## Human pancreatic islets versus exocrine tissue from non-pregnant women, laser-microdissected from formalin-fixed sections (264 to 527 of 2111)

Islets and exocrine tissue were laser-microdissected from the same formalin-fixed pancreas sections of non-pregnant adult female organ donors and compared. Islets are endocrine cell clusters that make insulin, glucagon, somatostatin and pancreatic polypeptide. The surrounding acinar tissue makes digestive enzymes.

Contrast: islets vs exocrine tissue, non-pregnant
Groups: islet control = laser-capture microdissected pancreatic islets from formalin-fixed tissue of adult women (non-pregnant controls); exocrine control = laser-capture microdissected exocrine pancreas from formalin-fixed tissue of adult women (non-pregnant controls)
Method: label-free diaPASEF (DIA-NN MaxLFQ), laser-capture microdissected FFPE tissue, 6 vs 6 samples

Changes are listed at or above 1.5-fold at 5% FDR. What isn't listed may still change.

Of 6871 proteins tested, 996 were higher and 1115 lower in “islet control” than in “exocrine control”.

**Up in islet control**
ASB9: 4.9×, 6/6 agree, q=0.0004; NOVA2: 4.9×, 6/6 agree, q=5e-07; GNG2: 4.8×, 6/6 agree, q=4e-06; ENTPD3: 4.8×, 6/6 agree, q=2e-06; LGALS3BP: 4.8×, 6/6 agree, q=7e-06; CARMIL2: 4.8×, 6/6 agree, q=0.0002; LOXL4: 4.7×, 6/6 agree, q=0.0004; RHBDD2: 4.7×, 6/6 agree, q=2e-06; SORL1: 4.7×, 6/6 agree, q=5e-06; PFN2: 4.7×, 6/6 agree, q=2e-06; GDAP1: 4.6×, 6/6 agree, q=2e-06; GDA: 4.5×, 6/6 agree, q=0.0008; TUBB2B: 4.5×, 6/6 agree, q=3e-06; GAD2: 4.4×, 6/6 agree, q=0.001; RUNDC3A: 4.4×, 6/6 agree, q=0.003; AMPD2: 4.4×, 6/6 agree, q=6e-07; ATP6AP2: 4.3×, 6/6 agree, q=6e-06; ABCA2: 4.3×, 6/6 agree, q=7e-05.
FAM169A: 4.3×, 6/6 agree, q=2e-06; SGSM1: 4.2×, 6/6 agree, q=6e-06; OTULINL: 4.1×, 6/6 agree, q=2e-06; CNTN1: 4.1×, 6/6 agree, q=4e-05; MUC13: 4.1×, 6/6 agree, q=0.0001; G6PC2: 4.1×, 6/6 agree, q=0.009; CYP2U1: 4×, 6/6 agree, q=8e-06; PLD3: 4×, 6/6 agree, q=7e-06; RAB26: 3.9×, 6/6 agree, q=0.0003; MAP1A: 3.9×, 6/6 agree, q=3e-06; CD99: 3.9×, 6/6 agree, q=0.0007; C1GALT1: 3.9×, 6/6 agree, q=1e-05; SYN1: 3.9×, 6/6 agree, q=4e-06; ACLY: 3.9×, 6/6 agree, q=3e-06; KLC2: 3.9×, 6/6 agree, q=4e-07; CA8: 3.8×, 6/6 agree, q=8e-05; PFKM: 3.8×, 6/6 agree, q=6e-07; ATP6AP1: 3.8×, 6/6 agree, q=3e-06.
AMPH: 3.8×, 6/6 agree, q=2e-05; EPB41L3: 3.8×, 6/6 agree, q=4e-06; LYSMD2: 3.8×, 6/6 agree, q=1e-05; HABP4: 3.8×, 6/6 agree, q=2e-06; SARM1: 3.8×, 6/6 agree, q=6e-07; OGDHL: 3.8×, 6/6 agree, q=0.001; SLC25A12: 3.8×, 6/6 agree, q=1e-06; LSAMP: 3.7×, 6/6 agree, q=0.0001; APBB1: 3.7×, 6/6 agree, q=4e-05; STX3: 3.7×, 6/6 agree, q=9e-07; NDN: 3.7×, 6/6 agree, q=7e-05; OXCT1: 3.6×, 6/6 agree, q=3e-06; NT5DC3: 3.6×, 6/6 agree, q=6e-06; MAPRE3: 3.6×, 6/6 agree, q=3e-07; IGFBP5: 3.6×, 6/6 agree, q=0.004; NISCH: 3.6×, 6/6 agree, q=6e-07; NPY: 3.6×, 6/6 agree, q=0.005; CMIP: 3.6×, 6/6 agree, q=1e-06.
NOL3: 3.6×, 6/6 agree, q=3e-07; CAND2: 3.6×, 6/6 agree, q=4e-06; CACNA2D1: 3.6×, 6/6 agree, q=9e-06; MAP1LC3A: 3.6×, 6/6 agree, q=4e-05; WDR54: 3.5×, 6/6 agree, q=6e-05; NAT14: 3.5×, 6/6 agree, q=7e-06; CDKN1C: 3.5×, 6/6 agree, q=0.0002; PRUNE1: 3.5×, 6/6 agree, q=1e-06; NENF: 3.5×, 6/6 agree, q=3e-05; SYT5: 3.5×, 6/6 agree, q=0.0008; CORO7: 3.4×, 6/6 agree, q=3e-05; NDRG4: 3.4×, 5/5 agree, q=0.004; CRELD1: 3.4×, 6/6 agree, q=3e-05; RAB39B: 3.4×, 6/6 agree, q=6e-06; EPM2AIP1: 3.4×, 6/6 agree, q=1e-06; TMEM17: 3.4×, 6/6 agree, q=2e-05; RAB2B: 3.4×, 6/6 agree, q=2e-05; RAB15: 3.4×, 6/6 agree, q=0.0001.
ATP6V0D1: 3.4×, 6/6 agree, q=7e-06; PEG10: 3.4×, 6/6 agree, q=0.02; NFASC: 3.3×, 6/6 agree, q=0.0001; NAPB: 3.3×, 6/6 agree, q=1e-05; RANBP6: 3.3×, 6/6 agree, q=6e-07; KLHL42: 3.3×, 6/6 agree, q=2e-06; TMEM163: 3.3×, 6/6 agree, q=5e-06; NPDC1: 3.3×, 6/6 agree, q=0.01; SLC43A2: 3.3×, 6/6 agree, q=0.0001; TPPP3: 3.2×, 6/6 agree, q=5e-05; WFS1: 3.2×, 6/6 agree, q=8e-06; OCRL: 3.2×, 6/6 agree, q=5e-07; ARL15: 3.2×, 6/6 agree, q=2e-06; NT5DC2: 3.2×, 6/6 agree, q=2e-05; DMXL2: 3.2×, 6/6 agree, q=6e-06; COX14: 3.2×, 6/6 agree, q=7e-05; MAP2: 3.1×, 6/6 agree, q=4e-06; ATP6V1H: 3.1×, 6/6 agree, q=3e-06.
GNAI1: 3.1×, 6/6 agree, q=2e-06; PIR: 3.1×, 6/6 agree, q=5e-05; ABHD16A: 3.1×, 6/6 agree, q=1e-06; SMPD1: 3.1×, 6/6 agree, q=5e-05; TPP1: 3.1×, 6/6 agree, q=9e-06; CADM1: 3.1×, 6/6 agree, q=7e-05; PPDPF: 3×, 6/6 agree, q=0.001; CERS6: 3×, 6/6 agree, q=7e-05; RAP1GAP2: 3×, 6/6 agree, q=5e-05; FAP: 3×, 6/6 agree, q=0.003; IGFBP7: 3×, 6/6 agree, q=0.0003; PALS2: 3×, 6/6 agree, q=2e-06; CDKN2A: 3×, 6/6 agree, q=0.009; CPD: 3×, 6/6 agree, q=8e-06; FTL: 3×, 6/6 agree, q=0.003; GSN: 3×, 6/6 agree, q=0.0008; SH3GL2: 3×, 6/6 agree, q=6e-06; TUBB3: 3×, 6/6 agree, q=3e-06.
STXBP5: 3×, 6/6 agree, q=1e-07; TMED8: 3×, 6/6 agree, q=7e-06; TP53BP1: 3×, 6/6 agree, q=8e-07; SORT1: 2.9×, 6/6 agree, q=3e-05; B3GAT3: 2.9×, 6/6 agree, q=1e-06; CST3: 2.9×, 6/6 agree, q=4e-05; ANKH: 2.9×, 6/6 agree, q=5e-05; NBEA: 2.9×, 6/6 agree, q=2e-06; MAPT: 2.9×, 6/6 agree, q=8e-05; ELAVL4: 2.9×, 6/6 agree, q=0.002; GPC6: 2.9×, 6/6 agree, q=7e-05; CYP27A1: 2.9×, 6/6 agree, q=0.0001; RAB12: 2.9×, 6/6 agree, q=7e-06; ABR: 2.8×, 6/6 agree, q=4e-05; TPPP: 2.8×, 6/6 agree, q=8e-05; GPD2: 2.8×, 6/6 agree, q=7e-06; ATP6V1B2: 2.8×, 6/6 agree, q=6e-06; TIMP2: 2.8×, 6/6 agree, q=4e-05.
BBLN: 2.8×, 6/6 agree, q=3e-05; ABHD14A: 2.8×, 6/6 agree, q=0.002; DNM1: 2.8×, 6/6 agree, q=4e-07; ERO1B: 2.8×, 6/6 agree, q=3e-05; VAMP2: 2.8×, 6/6 agree, q=7e-05; VAT1: 2.8×, 6/6 agree, q=0.0002.

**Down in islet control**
AKR1C3: 3.9×, 6/6 agree, q=0.0004; TUBB4A: 3.9×, 6/6 agree, q=9e-05; S100A10: 3.8×, 6/6 agree, q=7e-05; CYB5A: 3.8×, 6/6 agree, q=0.0001; GPT: 3.7×, 3/3 agree, q=0.0008; IDH2: 3.7×, 6/6 agree, q=8e-05; CPVL: 3.6×, 6/6 agree, q=0.0003; SLC43A1: 3.6×, 4/4 agree, q=0.001; SLC38A5: 3.6×, 3/3 agree, q=0.0002; ITM2A: 3.6×, 2/2 agree, q=0.006; TMEM214: 3.6×, 6/6 agree, q=0.0002.
OCLN: 3.6×, 6/6 agree, q=0.0001; CA4: 3.6×, 6/6 agree, q=0.002; MAT1A: 3.6×, 6/6 agree, q=0.004; TST: 3.6×, 6/6 agree, q=0.0009; FAT3: 3.6×, 6/6 agree, q=1e-05; SERPINA3: 3.5×, 6/6 agree, q=0.01; SRM: 3.5×, 6/6 agree, q=0.0001; CTSG: 3.5×, 6/6 agree, q=0.01; PHYHD1: 3.4×, 5/5 agree, q=0.0002; ANXA4: 3.4×, 6/6 agree, q=0.002; KCTD14: 3.4×, 5/5 agree, q=0.002.
CBS: 3.4×, 4/4 agree, q=0.006; SHANK2: 3.4×, 5/5 agree, q=0.002; FBP1: 3.4×, 6/6 agree, q=2e-05; CRAT: 3.4×, 6/6 agree, q=0.0004; PABPC4: 3.4×, 6/6 agree, q=0.0001; PYCR1: 3.4×, 6/6 agree, q=0.0001; FBP2: 3.4×, 6/6 agree, q=0.0001; ALDOB: 3.4×, 6/6 agree, q=0.02; PPIF: 3.4×, 6/6 agree, q=0.0004; SLC16A7: 3.4×, 5/5 agree, q=0.003; PRDX4: 3.4×, 6/6 agree, q=0.0002.
SEC11C: 3.4×, 6/6 agree, q=0.0007; RPS27L: 3.4×, 6/6 agree, q=0.0001; CES1: 3.4×, 6/6 agree, q=0.004; ALG5: 3.4×, 6/6 agree, q=7e-05; PLLP: 3.3×, 6/6 agree, q=0.0002; SEC61B: 3.3×, 6/6 agree, q=0.0002; IFRD2: 3.3×, 5/5 agree, q=0.001; ARSL: 3.3×, 5/5 agree, q=0.001; XPNPEP1: 3.3×, 6/6 agree, q=6e-05; POF1B: 3.3×, 6/6 agree, q=0.009; TPD52L1: 3.3×, 6/6 agree, q=3e-05.
LGALS3: 3.3×, 6/6 agree, q=0.001; PDIA4: 3.3×, 6/6 agree, q=0.0002; TMT1B: 3.3×, 3/3 agree, q=0.008; LAD1: 3.3×, 6/6 agree, q=0.0002; PLBD1: 3.2×, 6/6 agree, q=0.01; SMPDL3B: 3.2×, 6/6 agree, q=0.0004; CMA1: 3.2×, 6/6 agree, q=0.002; SLC16A10: 3.2×, 4/4 agree, q=0.001; ALDH6A1: 3.2×, 6/6 agree, q=7e-05; ANO6: 3.2×, 6/6 agree, q=4e-05; OSTC: 3.2×, 6/6 agree, q=8e-05.
NADK2: 3.2×, 6/6 agree, q=5e-05; SSR4: 3.2×, 6/6 agree, q=0.0001; PPIC: 3.2×, 6/6 agree, q=0.004; BCL2L15: 3.2×, 5/5 agree, q=0.001; CLDN10: 3.1×, 2/2 agree, q=0.004; ADHFE1: 3.1×, 4/4 agree, q=0.0008; CPA3: 3.1×, 6/6 agree, q=0.004; RGN: 3.1×, 6/6 agree, q=7e-05; CD163: 3.1×, 6/6 agree, q=0.008; AKR1C2: 3.1×, 6/6 agree, q=0.006; PAIP2B: 3.1×, 5/5 agree, q=0.0004.
TRAM1: 3.1×, 6/6 agree, q=0.0002; P4HB: 3.1×, 6/6 agree, q=0.0002; PIK3AP1: 3.1×, 6/6 agree, q=0.0003; PTGFRN: 3.1×, 6/6 agree, q=9e-05; SARDH: 3.1×, 6/6 agree, q=0.0004; UBL3: 3.1×, 6/6 agree, q=0.0007; PYGL: 3×, 6/6 agree, q=0.0003; FGB: 3×, 6/6 agree, q=0.02; SSR1: 3×, 6/6 agree, q=9e-05; SERPINB1: 3×, 6/6 agree, q=8e-05; YAP1: 3×, 6/6 agree, q=0.0002.
SEC61A1: 3×, 6/6 agree, q=6e-05; RPL9: 3×, 6/6 agree, q=0.0001; GOLGA8O/GOLGA8N/GOLGA8Q: 3×, 5/5 agree, q=0.0009; PTK6: 3×, 5/5 agree, q=0.0003; MLEC: 3×, 6/6 agree, q=9e-05; SHMT1: 3×, 6/6 agree, q=0.0004; MMP8: 3×, 3/3 agree, q=0.02; RPL38: 3×, 6/6 agree, q=8e-05; MISP3: 3×, 6/6 agree, q=0.0001; CAMK1D: 3×, 6/6 agree, q=8e-05; ECHDC1: 3×, 6/6 agree, q=1e-05.
RPS24: 3×, 6/6 agree, q=7e-05; UGT2B17/UGT2B15: 2.9×, 2/2 agree, q=0.04; TMEM256: 2.9×, 2/2 agree, q=0.05; FGA: 2.9×, 6/6 agree, q=0.02; LAMA2: 2.9×, 6/6 agree, q=2e-05; RPL32: 2.9×, 6/6 agree, q=7e-05; ACSS3: 2.9×, 6/6 agree, q=0.002; RPL10: 2.9×, 6/6 agree, q=0.0001; EML4: 2.9×, 6/6 agree, q=0.0001; THEM5: 2.9×, 6/6 agree, q=0.008; PDIA5: 2.9×, 6/6 agree, q=0.0002.
TMEM63A: 2.9×, 4/4 agree, q=0.0001; ITGA6: 2.9×, 6/6 agree, q=0.0002; YARS1: 2.9×, 6/6 agree, q=0.0001; SIDT2: 2.9×, 6/6 agree, q=0.0007; GPR39: 2.9×, 6/6 agree, q=0.0008; IFITM3: 2.9×, 4/4 agree, q=0.01; KRT18: 2.9×, 6/6 agree, q=0.0003; FGG: 2.9×, 5/6 agree, q=0.05; PLEKHA7: 2.9×, 5/5 agree, q=6e-05; SPCS3: 2.9×, 6/6 agree, q=0.0003; CYB5R2: 2.9×, 6/6 agree, q=0.001.
GSTA1: 2.9×, 3/3 agree, q=0.007; CHN2: 2.8×, 5/5 agree, q=0.0009; EFHD2: 2.8×, 6/6 agree, q=6e-05; SFXN2: 2.8×, 6/6 agree, q=5e-06; DPAGT1: 2.8×, 6/6 agree, q=0.0003; SERPINA4: 2.8×, 6/6 agree, q=0.0009; DTNA: 2.8×, 6/6 agree, q=0.0001; DCLK1: 2.8×, 5/5 agree, q=0.0002; REEP6: 2.8×, 5/5 agree, q=0.0003; PGM3: 2.8×, 6/6 agree, q=2e-05; PDLIM3: 2.8×, 6/6 agree, q=0.004.
NT5E: 2.8×, 6/6 agree, q=4e-05; ACADL: 2.8×, 4/4 agree, q=0.002; C6orf132: 2.8×, 2/2 agree, q=0.02; RPS15: 2.7×, 6/6 agree, q=4e-05; MKNK1: 2.7×, 5/5 agree, q=0.003; KRT19: 2.7×, 6/6 agree, q=0.006; ATP8B1: 2.7×, 5/5 agree, q=0.0003; AQP1: 2.7×, 4/4 agree, q=0.0007; CHCHD2P9/CHCHD2: 2.7×, 6/6 agree, q=7e-05; YBX1: 2.7×, 6/6 agree, q=2e-05; MTUS1: 2.7×, 5/5 agree, q=0.0003.